# Arabidopsis thaliana LARP1B, La-related protein 1B

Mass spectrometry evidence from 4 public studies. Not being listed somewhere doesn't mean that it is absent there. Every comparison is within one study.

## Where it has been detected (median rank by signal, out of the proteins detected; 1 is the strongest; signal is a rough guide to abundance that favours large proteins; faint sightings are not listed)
* whole plant | no. 3400 of 10000 (1 study)
* seed | no. 4200 of 7800 (1 study)
* seedling | no. 3600 of 5800 (1 study)

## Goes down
* imbibed (48 h) vs freshly harvested seeds, polysomal fraction [seeds of Arabidopsis thaliana accession Col-0]: quantified only in Col FH poly (n=3)